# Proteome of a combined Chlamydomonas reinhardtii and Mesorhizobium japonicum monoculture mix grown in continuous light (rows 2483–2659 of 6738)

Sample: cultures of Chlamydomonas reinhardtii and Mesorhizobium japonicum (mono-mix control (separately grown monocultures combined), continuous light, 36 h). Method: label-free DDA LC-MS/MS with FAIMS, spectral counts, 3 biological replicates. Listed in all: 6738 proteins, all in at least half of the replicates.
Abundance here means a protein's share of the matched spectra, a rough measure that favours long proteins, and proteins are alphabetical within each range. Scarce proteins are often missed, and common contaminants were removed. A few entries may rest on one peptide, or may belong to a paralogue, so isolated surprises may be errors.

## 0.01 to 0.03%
  CCS1 Cytochrome c biogenesis protein CCS1, chloroplastic from Chlamydomonas reinhardtii
  CHLRE_01g008550v5 Protein kinase domain-containing protein from Chlamydomonas reinhardtii
  CHLRE_01g019200v5 Uncharacterized protein from Chlamydomonas reinhardtii
  CHLRE_01g022350v5 ATP-dependent RNA helicase from Chlamydomonas reinhardtii
  CHLRE_01g022650v5 Beta-ureidopropionase from Chlamydomonas reinhardtii
  CHLRE_01g029050v5 CTLH domain-containing protein from Chlamydomonas reinhardtii
  CHLRE_01g034050v5 Aminotransferase class I/classII large domain-containing protein from Chlamydomonas reinhardtii
  CHLRE_01g035350v5 enoyl-[acyl-carrier-protein] reductase from Chlamydomonas reinhardtii
  CHLRE_01g045902v5 MIP18 family-like domain-containing protein from Chlamydomonas reinhardtii
  CHLRE_01g046850v5 E2 ubiquitin-conjugating enzyme from Chlamydomonas reinhardtii
  CHLRE_01g050550v5 Iron-binding zinc finger CDGSH type domain-containing protein from Chlamydomonas reinhardtii
  CHLRE_01g055400v5 Srp40 C-terminal domain-containing protein from Chlamydomonas reinhardtii
  CHLRE_02g081600v5 procollagen-proline 4-dioxygenase from Chlamydomonas reinhardtii
  CHLRE_02g083050v5 Uncharacterized protein from Chlamydomonas reinhardtii
  CHLRE_02g091700v5 RIB72 protein from Chlamydomonas reinhardtii
  CHLRE_02g095102v5 PX domain-containing protein from Chlamydomonas reinhardtii
  CHLRE_02g097550v5 Transcriptional regulatory protein from Chlamydomonas reinhardtii
  CHLRE_02g098850v5 FAD/NAD(P)-binding domain-containing protein from Chlamydomonas reinhardtii
  CHLRE_02g106300v5 Uncharacterized protein from Chlamydomonas reinhardtii
  CHLRE_02g115250v5 Uncharacterized protein from Chlamydomonas reinhardtii
  CHLRE_02g117200v5 Glycoside hydrolase family 42 N-terminal domain-containing protein from Chlamydomonas reinhardtii
  CHLRE_02g117900v5 Uncharacterized protein from Chlamydomonas reinhardtii
  CHLRE_02g141706v5 Era-type G domain-containing protein from Chlamydomonas reinhardtii
  CHLRE_02g147650v5 Mannose-6-phosphate isomerase from Chlamydomonas reinhardtii
  CHLRE_03g144767v5 Diphthine--ammonia ligase from Chlamydomonas reinhardtii
  CHLRE_03g148300v5 Uncharacterized protein from Chlamydomonas reinhardtii
  CHLRE_03g162800v5 Membrane protein from Chlamydomonas reinhardtii
  CHLRE_03g164700v5 Uncharacterized protein from Chlamydomonas reinhardtii
  CHLRE_03g166650v5 ATP-dependent RNA helicase from Chlamydomonas reinhardtii
  CHLRE_03g172150v5 SEC7 domain-containing protein from Chlamydomonas reinhardtii
  CHLRE_03g175250v5 Squalene synthase from Chlamydomonas reinhardtii
  CHLRE_03g182350v5 Uncharacterized protein from Chlamydomonas reinhardtii
  CHLRE_03g184500v5 ARC6 IMS domain-containing protein from Chlamydomonas reinhardtii
  CHLRE_03g185300v5 Uncharacterized protein from Chlamydomonas reinhardtii
  CHLRE_03g191150v5 Uncharacterized protein from Chlamydomonas reinhardtii
  CHLRE_03g191900v5 Ubiquitin-like domain-containing protein from Chlamydomonas reinhardtii
  CHLRE_03g209505v5 Protein kinase domain-containing protein from Chlamydomonas reinhardtii
  CHLRE_04g211800v5 Uncharacterized protein from Chlamydomonas reinhardtii
  CHLRE_04g212500v5 DUF1995 domain-containing protein from Chlamydomonas reinhardtii
  CHLRE_04g216100v5 Lactoylglutathione lyase from Chlamydomonas reinhardtii
  CHLRE_04g222300v5 CID domain-containing protein from Chlamydomonas reinhardtii
  CHLRE_05g233350v5 Uncharacterized protein from Chlamydomonas reinhardtii
  CHLRE_05g234850v5 ubiquitinyl hydrolase 1 from Chlamydomonas reinhardtii
  CHLRE_06g255500v5 Serine aminopeptidase S33 domain-containing protein from Chlamydomonas reinhardtii
  CHLRE_06g258850v5 Stage V sporulation protein S from Chlamydomonas reinhardtii
  CHLRE_06g262900v5 Phosphofructokinase domain-containing protein from Chlamydomonas reinhardtii
  CHLRE_06g267300v5 MalT-like TPR region domain-containing protein from Chlamydomonas reinhardtii
  CHLRE_06g271200v5 Rhodanese domain-containing protein from Chlamydomonas reinhardtii
  CHLRE_06g273550v5 Uncharacterized protein from Chlamydomonas reinhardtii
  CHLRE_06g278097v5 Uncharacterized protein from Chlamydomonas reinhardtii
  CHLRE_06g278116v5 Cytidyltransferase-like domain-containing protein from Chlamydomonas reinhardtii
  CHLRE_06g278183v5 Uncharacterized protein from Chlamydomonas reinhardtii
  CHLRE_06g292500v5 Uncharacterized protein from Chlamydomonas reinhardtii
  CHLRE_06g302050v5 Glycosyl transferase 48 domain-containing protein from Chlamydomonas reinhardtii
  CHLRE_06g307200v5 Negatively light-regulated protein from Chlamydomonas reinhardtii
  CHLRE_06g307250v5 Uncharacterized protein from Chlamydomonas reinhardtii
  CHLRE_06g309050v5 NOT2/NOT3/NOT5 C-terminal domain-containing protein from Chlamydomonas reinhardtii
  CHLRE_07g326100v5 Uncharacterized protein from Chlamydomonas reinhardtii
  CHLRE_07g329650v5 DUF924 domain-containing protein from Chlamydomonas reinhardtii
  CHLRE_07g336350v5 RRM domain-containing protein from Chlamydomonas reinhardtii
  CHLRE_07g344050v5 U3 small nucleolar RNA-associated protein 13 C-terminal domain-containing protein from Chlamydomonas reinhardtii
  CHLRE_07g347150v5 Uncharacterized protein from Chlamydomonas reinhardtii
  CHLRE_07g351000v5 Uncharacterized protein from Chlamydomonas reinhardtii
  CHLRE_08g371957v5 Raptor N-terminal CASPase-like domain-containing protein from Chlamydomonas reinhardtii
  CHLRE_08g375550v5 Methyltransferase type 11 domain-containing protein from Chlamydomonas reinhardtii
  CHLRE_08g378900v5 NADH-ubiquinone oxidoreductase chain 3 from Chlamydomonas reinhardtii
  CHLRE_08g383101v5 Fibronectin type-III domain-containing protein from Chlamydomonas reinhardtii
  CHLRE_08g384900v5 Protein kinase domain-containing protein from Chlamydomonas reinhardtii
  CHLRE_09g391100v5 Uncharacterized protein from Chlamydomonas reinhardtii
  CHLRE_09g392430v5 Uncharacterized protein from Chlamydomonas reinhardtii
  CHLRE_09g393900v5 GTP cyclohydrolase II from Chlamydomonas reinhardtii
  CHLRE_09g395769v5 Uncharacterized protein from Chlamydomonas reinhardtii
  CHLRE_09g403900v5 HNH nuclease domain-containing protein from Chlamydomonas reinhardtii
  CHLRE_09g408464v5 Fe2OG dioxygenase domain-containing protein from Chlamydomonas reinhardtii
  CHLRE_10g417500v5 peptidylprolyl isomerase from Chlamydomonas reinhardtii
  CHLRE_10g425050v5 Uncharacterized protein from Chlamydomonas reinhardtii
  CHLRE_10g446000v5 C2 NT-type domain-containing protein from Chlamydomonas reinhardtii
  CHLRE_10g446900v5 Uncharacterized protein from Chlamydomonas reinhardtii
  CHLRE_10g465850v5 Pan3 C-terminal knob domain-containing protein from Chlamydomonas reinhardtii
  CHLRE_10g466350v5 Protein kinase domain-containing protein from Chlamydomonas reinhardtii
  CHLRE_11g467590v5 Uncharacterized protein from Chlamydomonas reinhardtii
  CHLRE_11g467740v5 Methyltransferase domain-containing protein from Chlamydomonas reinhardtii
  CHLRE_11g476200v5 C3H1-type domain-containing protein from Chlamydomonas reinhardtii
  CHLRE_11g478700v5 peptidylprolyl isomerase from Chlamydomonas reinhardtii
  CHLRE_11g482483v5 Antiviral helicase from Chlamydomonas reinhardtii
  CHLRE_12g483600v5 Uncharacterized protein from Chlamydomonas reinhardtii
  CHLRE_12g484250v5 Dynein-1, subspecies f from Chlamydomonas reinhardtii
  CHLRE_12g497850v5 Uncharacterized protein from Chlamydomonas reinhardtii
  CHLRE_12g499350v5 Uncharacterized protein from Chlamydomonas reinhardtii
  CHLRE_12g506000v5 Uncharacterized protein from Chlamydomonas reinhardtii
  CHLRE_12g507750v5 Protein kinase domain-containing protein from Chlamydomonas reinhardtii
  CHLRE_12g514500v5 Small ribosomal subunit protein uS17 N-terminal domain-containing protein from Chlamydomonas reinhardtii
  CHLRE_12g522850v5 RNA helicase from Chlamydomonas reinhardtii
  CHLRE_12g523200v5 Histone-binding protein RBBP4-like N-terminal domain-containing protein from Chlamydomonas reinhardtii
  CHLRE_12g524600v5 AB hydrolase-1 domain-containing protein from Chlamydomonas reinhardtii
  CHLRE_12g528400v5 Uncharacterized protein from Chlamydomonas reinhardtii
  CHLRE_12g536550v5 Uncharacterized protein from Chlamydomonas reinhardtii
  CHLRE_12g550400v5 Uncharacterized protein from Chlamydomonas reinhardtii
  CHLRE_13g565650v5 Uncharacterized protein from Chlamydomonas reinhardtii
  CHLRE_13g577850v5 Uncharacterized protein from Chlamydomonas reinhardtii
  CHLRE_13g584400v5 Cilia- and flagella-associated protein 58 central coiled coil domain-containing protein from Chlamydomonas reinhardtii
  CHLRE_13g603500v5 Uncharacterized protein from Chlamydomonas reinhardtii
  CHLRE_14g611850v5 Transmembrane 9 superfamily member from Chlamydomonas reinhardtii
  CHLRE_14g611950v5 Uncharacterized protein from Chlamydomonas reinhardtii
  CHLRE_14g617300v5 Signal peptide peptidase from Chlamydomonas reinhardtii
  CHLRE_14g617900v5 Uncharacterized protein from Chlamydomonas reinhardtii
  CHLRE_14g623300v5 tRNA 4-demethylwyosine synthase (AdoMet-dependent) from Chlamydomonas reinhardtii
  CHLRE_14g624201v5 Thioredoxin domain-containing protein from Chlamydomonas reinhardtii
  CHLRE_15g636750v5 Glutathione S-transferase from Chlamydomonas reinhardtii
  CHLRE_16g648900v5 Selenoprotein O from Chlamydomonas reinhardtii
  CHLRE_16g662200v5 CYTH domain-containing protein from Chlamydomonas reinhardtii
  CHLRE_16g662902v5 Translation initiation factor eIF2B subunit beta from Chlamydomonas reinhardtii
  CHLRE_16g666200v5 non-specific serine/threonine protein kinase from Chlamydomonas reinhardtii
  CHLRE_16g668600v5 PDZ domain-containing protein from Chlamydomonas reinhardtii
  CHLRE_16g668950v5 Peptidase M14 domain-containing protein from Chlamydomonas reinhardtii
  CHLRE_16g673617v5 Prokaryotic-type class I peptide chain release factors domain-containing protein from Chlamydomonas reinhardtii
  CHLRE_16g673729v5 Uncharacterized protein from Chlamydomonas reinhardtii
  CHLRE_16g674964v5 Pirin-like protein from Chlamydomonas reinhardtii
  CHLRE_16g677850v5 Uncharacterized protein from Chlamydomonas reinhardtii
  CHLRE_16g679669v5 2-C-methyl-D-erythritol 4-phosphate cytidylyltransferase, chloroplastic from Chlamydomonas reinhardtii
  CHLRE_16g684900v5 Uncharacterized protein from Chlamydomonas reinhardtii
  CHLRE_16g685277v5 Uncharacterized protein from Chlamydomonas reinhardtii
  CHLRE_16g685450v5 AAA+ ATPase domain-containing protein from Chlamydomonas reinhardtii
  CHLRE_16g690500v5 H/ACA ribonucleoprotein complex subunit 2 from Chlamydomonas reinhardtii
  CHLRE_16g695300v5 THO complex subunit 1 from Chlamydomonas reinhardtii
  CHLRE_17g705550v5 THO complex subunit 5 from Chlamydomonas reinhardtii
  CHLRE_17g714900v5 Uncharacterized protein from Chlamydomonas reinhardtii
  CHLRE_17g721250v5 Uncharacterized protein from Chlamydomonas reinhardtii
  CHLRE_17g722800v5 Uncharacterized protein from Chlamydomonas reinhardtii
  CHLRE_17g731850v5 2,4-dienoyl-CoA reductase [(3E)-enoyl-CoA-producing] from Chlamydomonas reinhardtii
  CHLRE_17g733250v5 peptidylprolyl isomerase from Chlamydomonas reinhardtii
  CHLRE_17g741000v5 Translocon-associated protein subunit alpha from Chlamydomonas reinhardtii
  CHLRE_17g742700v5 SET domain-containing protein from Chlamydomonas reinhardtii
  CRD1 Magnesium-protoporphyrin IX monomethyl ester [oxidative] cyclase 1, chloroplastic from Chlamydomonas reinhardtii
  DRC8 Dynein regulatory complex protein 8 from Chlamydomonas reinhardtii
  fabA 3-hydroxydecanoyl-[acyl-carrier-protein] dehydratase from Mesorhizobium japonicum
  lexA LexA repressor from Mesorhizobium japonicum
  LHCSR1 Light-harvesting complex stress-related protein 1, chloroplastic from Chlamydomonas reinhardtii
  mll4256 UPF0502 protein mll4256 from Mesorhizobium japonicum
  omp19 Outer membrane lipoprotein omp19 homolog from Mesorhizobium japonicum
  pdxJ Pyridoxine 5'-phosphate synthase from Mesorhizobium japonicum
  pgi Glucose-6-phosphate isomerase from Mesorhizobium japonicum
  rpsP Small ribosomal subunit protein bS16 from Mesorhizobium japonicum
  tpiA Triosephosphate isomerase from Mesorhizobium japonicum
  trpD Anthranilate phosphoribosyltransferase from Mesorhizobium japonicum
  ubiG Ubiquinone biosynthesis O-methyltransferase from Mesorhizobium japonicum
  WP_010909311.1 3-mercaptopyruvate sulfurtransferase from Mesorhizobium japonicum
  WP_010909689.1 transcription-repair coupling factor from Mesorhizobium japonicum
  WP_010909748.1 hypothetical protein from Mesorhizobium japonicum
  WP_010909895.1 beta-N-acetylhexosaminidase from Mesorhizobium japonicum
  WP_010910186.1 molybdate ABC transporter substrate-binding protein from Mesorhizobium japonicum
  WP_010910462.1 SDR family oxidoreductase from Mesorhizobium japonicum
  WP_010910619.1 ATP-binding cassette domain-containing protein from Mesorhizobium japonicum
  WP_010911038.1 MBL fold metallo-hydrolase from Mesorhizobium japonicum
  WP_010911189.1 glutathione S-transferase family protein from Mesorhizobium japonicum
  WP_010911326.1 SDR family oxidoreductase from Mesorhizobium japonicum
  WP_010911874.1 alkaline phosphatase family protein from Mesorhizobium japonicum
  WP_010911974.1 N-formylglutamate amidohydrolase from Mesorhizobium japonicum
  WP_010912259.1 decarboxylating 6-phosphogluconate dehydrogenase from Mesorhizobium japonicum
  WP_010912328.1 SDR family oxidoreductase from Mesorhizobium japonicum
  WP_010912849.1 alpha-D-ribose 1-methylphosphonate 5-triphosphate diphosphatase from Mesorhizobium japonicum
  WP_010913034.1 5-guanidino-2-oxopentanoate decarboxylase from Mesorhizobium japonicum
  WP_010913080.1 glycosyltransferase from Mesorhizobium japonicum
  WP_010913164.1 amidohydrolase family protein from Mesorhizobium japonicum
  WP_010914042.1 hypothetical protein from Mesorhizobium japonicum
  WP_010914951.1 polysaccharide biosynthesis protein from Mesorhizobium japonicum
  WP_010915132.1 GFA family protein from Mesorhizobium japonicum
  WP_010915444.1 substrate-binding domain-containing protein from Mesorhizobium japonicum
  WP_010915991.1 putative virulence factor from Mesorhizobium japonicum
  WP_044548055.1 ribonuclease from Mesorhizobium japonicum
  WP_044548242.1 glutamine-hydrolyzing carbamoyl-phosphate synthase small subunit from Mesorhizobium japonicum
  WP_044548920.1 hypothetical protein from Mesorhizobium japonicum
  WP_044550918.1 sugar phosphate isomerase/epimerase from Mesorhizobium japonicum
  WP_044551133.1 GMC family oxidoreductase from Mesorhizobium japonicum
  WP_044551174.1 NlpC/P60 family protein from Mesorhizobium japonicum
  WP_080511916.1 acyl-CoA dehydrogenase family protein from Mesorhizobium japonicum
  WP_244420863.1 type IV secretion system protein VirB10 from Mesorhizobium japonicum